# Nuclear respiratory factor 1 (NRF1), Sus scrofa

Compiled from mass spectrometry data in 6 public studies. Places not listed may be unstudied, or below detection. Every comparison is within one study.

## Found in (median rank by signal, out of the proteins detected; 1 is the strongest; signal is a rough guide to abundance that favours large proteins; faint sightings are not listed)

  peripheral blood mononuclear cells [no. 1600 of 2800 (1 study)]
  lung [no. 2400 of 4600 (1 study)]
  lung [no. 2800 of 6100 (1 study)]
  longissimus dorsi muscle [no. 2800 of 5100 (1 study)]
  pancreas [no. 3500 of 6900 (1 study)]
  pancreatic ductal organoids [no. 4500 of 8300 (1 study)]